IWS1 (Protein IWS1 homolog 1), Arabidopsis thaliana

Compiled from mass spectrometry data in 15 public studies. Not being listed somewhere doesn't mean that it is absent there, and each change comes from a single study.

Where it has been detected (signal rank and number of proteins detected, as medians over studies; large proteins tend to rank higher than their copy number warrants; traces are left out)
- whole plant  rank 2800 of 10000 (1 study)
- seedling  rank 3500 of 6000 (4 studies, 3400 to 4700)
- seed  rank 4100 of 7800 (1 study)
- shoot  rank 3400 of 5200 (2 studies, 3000 to 3800)
- root  rank 4200 of 7100 (4 studies, 2400 to 5300)

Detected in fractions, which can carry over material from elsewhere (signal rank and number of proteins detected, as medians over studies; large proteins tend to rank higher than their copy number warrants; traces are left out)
- cell suspension culture, soluble fraction  rank 1700 of 6000 (1 study)

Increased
- imbibed (48 h) vs after-ripened seeds, monosomal fraction — seeds of Arabidopsis thaliana accession Cvi-0 — 3.9-fold (n=3)

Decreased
- carbon starvation vs control with carbon — Arabidopsis thaliana Col-0 plants — 2.2-fold (n=4)
- carbon starvation vs control with carbon, in atg5 knockout — Arabidopsis thaliana plants — 5.8-fold (n=4)
- carbon starvation vs control with carbon, in atg7 knockout — Arabidopsis thaliana plants — 3.7-fold (n=4)
- carbon starvation vs control with carbon, in atg8 nine-gene mutant — Arabidopsis thaliana plants — quantified only in atg8 control (n=4)

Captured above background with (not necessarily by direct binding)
- ACINUS-TurboID vs TurboID-YFP control — streptavidin pull-downs from 10-day-old Arabidopsis thaliana seedlings — quantified only in ACINUS-TurboID (n=3)
- histone H2B-TurboID pull-down vs nuclear TurboID-YFP control — biotin-labelled streptavidin pull-downs from transgenic Arabidopsis thaliana seedlings expressing nuclear TurboID-YFP — 2.8-fold (n=3)